A0A0D9RGT8, Proline rich coiled-coil 2C, Chlorocebus sabaeus

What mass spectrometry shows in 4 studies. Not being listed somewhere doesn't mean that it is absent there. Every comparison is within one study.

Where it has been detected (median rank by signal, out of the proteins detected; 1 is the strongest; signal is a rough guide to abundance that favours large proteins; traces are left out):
* COS-7 cells | no. 1300 of 7900 (1 study)
* Vero E6 cells | no. 2200 of 5100 (2 studies, 1900 to 2400)
* Vero E6 cells (Chlorocebus sabaeus with Severe acute respiratory syndrome coronavirus 2) | no. 2200 of 4400 (3 studies, 1800 to 2600)